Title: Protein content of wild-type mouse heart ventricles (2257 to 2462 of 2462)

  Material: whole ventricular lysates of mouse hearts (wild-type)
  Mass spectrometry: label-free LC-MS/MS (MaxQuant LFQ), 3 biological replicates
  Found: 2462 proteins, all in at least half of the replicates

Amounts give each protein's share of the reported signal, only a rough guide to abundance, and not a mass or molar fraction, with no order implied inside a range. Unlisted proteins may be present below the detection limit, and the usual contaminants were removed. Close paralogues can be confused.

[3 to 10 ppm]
symbol,protein_name
Aasdhppt,L-aminoadipate-semialdehyde dehydrogenase-phosphopantetheinyl transferase
Abcb1a/Abcb1b,ATP-dependent translocase ABCB1
Abcd1,ATP-binding cassette sub-family D member 1
Abcf2,ATP-binding cassette sub-family F member 2
Acly,ATP-citrate synthase
Acot1,Acyl-coenzyme A thioesterase 1
Acot11,Acyl-coenzyme A thioesterase 11
Adcy6/Adcy5,Adenylate cyclase type 6
Adprs,ADP-ribosylhydrolase ARH3
Afdn,Afadin
Agpat5,1-acyl-sn-glycerol-3-phosphate acyltransferase epsilon
Agps,"Alkyldihydroxyacetonephosphate synthase, peroxisomal"
Agrn,Agrin
Akt2,RAC-beta serine/threonine-protein kinase
Aldh1l2,Mitochondrial 10-formyltetrahydrofolate dehydrogenase
Anp32e,Acidic leucine-rich nuclear phosphoprotein 32 family member E
Anpep,Aminopeptidase N
Arfgap2,ADP-ribosylation factor GTPase-activating protein 2
Asb2,Ankyrin repeat and SOCS box protein 2
Atp6v0a1,V-type proton ATPase 116 kDa subunit a 1
Atp6v1c1,V-type proton ATPase subunit C 1
Atp6v1d,V-type proton ATPase subunit D
Babam1,BRISC and BRCA1-A complex member 1
Bcap29,B-cell receptor-associated protein 29
Bicd2,Protein bicaudal D homolog 2
Bnip1,Vesicle transport protein SEC20
Bola2,BolA-like protein 2
Borcs6,BLOC-1-related complex subunit 6
Bst2,Bone marrow stromal antigen 2
Bzw1,eIF5-mimic protein 2
C9,Complement component C9
Camk2a,Calcium/calmodulin-dependent protein kinase type II subunit alpha
Carnmt1,Carnosine N-methyltransferase
Cd300lg,CMRF35-like molecule 9
Cdc42bpb,Serine/threonine-protein kinase MRCK beta
Chtop,Chromatin target of PRMT1 protein
Clta,Clathrin light chain A
Comtd1,Catechol O-methyltransferase domain-containing protein 1
Crocc,Rootletin
Cttn,Src substrate cortactin
Cyp4b1,Cytochrome P450 4B1
Dbnl,Drebrin-like protein
Dcun1d1,DCN1-like protein 1
Dcun1d2,DCN1-like protein 2
Dnajc3,DnaJ homolog subfamily C member 3
Dnajc30,"DnaJ homolog subfamily C member 30, mitochondrial"
Dnlz,DNL-type zinc finger protein
Drap1,Dr1-associated corepressor
Dut,Deoxyuridine 5'-triphosphate nucleotidohydrolase
Edc4,Enhancer of mRNA-decapping protein 4
Eea1,Early endosome antigen 1
Eef1e1,Eukaryotic translation elongation factor 1 epsilon-1
Efemp1,EGF-containing fibulin-like extracellular matrix protein 1
Eif2b4,Translation initiation factor eIF2B subunit delta
Emc3,ER membrane protein complex subunit 3
Eng,Endoglin
Enpep,Glutamyl aminopeptidase
Epb41l2,Band 4.1-like protein 2
Epdr1,Mammalian ependymin-related protein 1
Epm2aip1,EPM2A-interacting protein 1
Erbin,Erbin
Fadd,FAS-associated death domain protein
Faf2,FAS-associated factor 2
Fbxo6,F-box only protein 6
Fdps,Farnesyl pyrophosphate synthase
Fhit,Bis(5'-adenosyl)-triphosphatase
Frmd5,FERM domain-containing protein 5
Gbp2,Guanylate-binding protein 2
Get4,Golgi to ER traffic protein 4 homolog
Glg1,Golgi apparatus protein 1
Gmfb,Glia maturation factor beta
Gna13,Guanine nucleotide-binding protein subunit alpha-13
Golga2,Golgin subfamily A member 2
Golga3,Golgin subfamily A member 3
Gtpbp1,GTP-binding protein 1
Hars2,"Histidine--tRNA ligase, mitochondrial"
Hdhd3,Haloacid dehalogenase-like hydrolase domain-containing protein 3
Hsdl1,Inactive hydroxysteroid dehydrogenase-like protein 1
Icam2,Intercellular adhesion molecule 2
Iigp1,Interferon-inducible GTPase 1
Ilf3,Interleukin enhancer-binding factor 3
Inpp1,Inositol polyphosphate 1-phosphatase
Inppl1,"Phosphatidylinositol 3,4,5-trisphosphate 5-phosphatase 2"
Itgb1bp2,Integrin beta-1-binding protein 2
Itm2b,Integral membrane protein 2B
Jph1,Junctophilin-1
Kcnj11,ATP-sensitive inward rectifier potassium channel 11
Klc2,Kinesin light chain 2
Klhl40,Kelch-like protein 40
L3hypdh,Trans-L-3-hydroxyproline dehydratase
Lancl2,LanC-like protein 2
Lbr,Delta(14)-sterol reductase LBR
Lrp1,Prolow-density lipoprotein receptor-related protein 1
Lrrc1/Scrib,Leucine-rich repeat-containing protein 1
Lrrc10,Leucine-rich repeat-containing protein 10
Lrrfip2,Leucine-rich repeat flightless-interacting protein 2
Lsm2,U6 snRNA-associated Sm-like protein LSm2
Lsm8,U6 snRNA-associated Sm-like protein LSm8
Lyrm9,LYR motif-containing protein 9
Mapk12,Mitogen-activated protein kinase 12
Mapk9,Mitogen-activated protein kinase 9
Metap1,Methionine aminopeptidase 1
Mlec,Malectin
Mmrn1,Multimerin-1
Mmrn2,Multimerin-2
Mob4,MOB-like protein phocein
Mrpl42,Large ribosomal subunit protein mL42
Mrpl54,Large ribosomal subunit protein mL54
Mrps24,Small ribosomal subunit protein uS3m
Mtif3,"Translation initiation factor IF-3, mitochondrial"
Mtus2,Microtubule-associated tumor suppressor candidate 2 homolog
Mybbp1a,Myb-binding protein 1A
Mydgf,Myeloid-derived growth factor
Myh10,Myosin-10
Myo18b,Myosin XVIIIb
Naa10,N-alpha-acetyltransferase 10
Ncln,BOS complex subunit NCLN
Nenf,Neudesin
Nes,Nestin
Nt5c3b,7-methylguanosine phosphate-specific 5'-nucleotidase
Nudt16/Nudt16l1,U8 snoRNA-decapping enzyme
Nudt9,"ADP-ribose pyrophosphatase, mitochondrial"
Ociad2,OCIA domain-containing protein 2
Osbpl9,Oxysterol-binding protein-related protein 9
Ostf1,Osteoclast-stimulating factor 1
Otud6b,Deubiquitinase OTUD6B
P4ha1,Prolyl 4-hydroxylase subunit alpha-1
Pacs1,Phosphofurin acidic cluster sorting protein 1
Parp1,Poly [ADP-ribose] polymerase
Pbxip1,Pre-B-cell leukemia transcription factor-interacting protein 1
Pcnp,PEST proteolytic signal-containing nuclear protein
Pdcd10,Programmed cell death protein 10
Phospho1,Phosphoethanolamine/phosphocholine phosphatase
Pi4ka,Phosphatidylinositol 4-kinase alpha
Pin4,Peptidyl-prolyl cis-trans isomerase NIMA-interacting 4
Plcb4,Phosphoinositide phospholipase C
Plxnb2,Plexin-B2
Pnkd,Probable thioesterase PNKD
Ppat,Amidophosphoribosyltransferase
Ppm1f,Protein phosphatase 1F
Ppp1r12c,Protein phosphatase 1 regulatory subunit 12C
Ppp1r13l,RelA-associated inhibitor
Ppp6r3,Serine/threonine-protein phosphatase 6 regulatory subunit 3
Prkg1,cGMP-dependent protein kinase 1
Prph,Peripherin
Prune2,Protein prune homolog 2
Psme3,Proteasome activator complex subunit 3
Psmg1,Proteasome assembly chaperone 1
Ptgis,Prostacyclin synthase
Puf60,Poly(U)-binding-splicing factor PUF60
Rars2,"Probable arginine--tRNA ligase, mitochondrial"
Rbp1,Retinol-binding protein 1
Rbp4,Retinol-binding protein 4
Rbpms2,RNA-binding protein with multiple splicing 2
Rhoc,Rho-related GTP-binding protein RhoC
Rmdn3,Regulator of microtubule dynamics protein 3
Rock2,Rho-associated protein kinase 2
Ruvbl1,RuvB-like 1
Scfd1,Sec1 family domain-containing protein 1
Scn5a,Sodium channel protein type 5 subunit alpha
Selenoo,"Protein adenylyltransferase SelO, mitochondrial"
Septin4,Septin-4
Serpina3n,"Serine (or cysteine) peptidase inhibitor, clade A, member 3N"
Serpina6,Corticosteroid-binding globulin
Sgpl1,Sphingosine-1-phosphate lyase 1
Shank3,SH3 and multiple ankyrin repeat domains protein 3
Skt,Sickle tail protein
Slc25a10,Mitochondrial dicarboxylate carrier
Slk,STE20-like serine/threonine-protein kinase
Smtn,Smoothelin
Smyd2,N-lysine methyltransferase SMYD2
Snap29,Synaptosomal-associated protein 29
Sncg,Gamma-synuclein
Snrpd2,Small nuclear ribonucleoprotein Sm D2
Snx12,Sorting nexin-12
Spcs3,Signal peptidase complex subunit 3
Srp72,Signal recognition particle subunit SRP72
Stmn1,Stathmin
Tatdn1,Deoxyribonuclease TATDN1
Them6,Protein THEM6
Thrap3,Thyroid hormone receptor-associated protein 3
Timm10b,Mitochondrial import inner membrane translocase subunit Tim10 B
Tmed7,Transmembrane emp24 domain-containing protein 7
Tomm40l,Mitochondrial import receptor subunit TOM40B
Tpr,Nucleoprotein TPR
Trabd,TraB domain-containing protein
Trak1,Trafficking kinesin-binding protein 1
Tstd3,Thiosulfate sulfurtransferase/rhodanese-like domain-containing protein 3
Ttc19,"Tetratricopeptide repeat protein 19, mitochondrial"
Ttc7b,Tetratricopeptide repeat protein 7B
Twf1,Twinfilin-1
Vars2,"Valine--tRNA ligase, mitochondrial"
Vldlr,Very low-density lipoprotein receptor
Vps13d,Vacuolar protein sorting 13D
Vps25,Vacuolar protein-sorting-associated protein 25
Vps37c,Vacuolar protein sorting-associated protein 37C
Wars2,"Tryptophan--tRNA ligase, mitochondrial"

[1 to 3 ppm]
gene_or_accession,description
C1qb,Complement C1q subcomponent subunit B
Daam1,Disheveled-associated activator of morphogenesis 1
Dek,Protein DEK
Dkc1,H/ACA ribonucleoprotein complex subunit DKC1
Pitpnb,Phosphatidylinositol transfer protein beta isoform
Q6PIU9,Uncharacterized protein FLJ45252 homolog
Rragc,Ras-related GTP-binding protein C
Tomm34,Mitochondrial import receptor subunit TOM34
Ybx2,Y-box-binding protein 2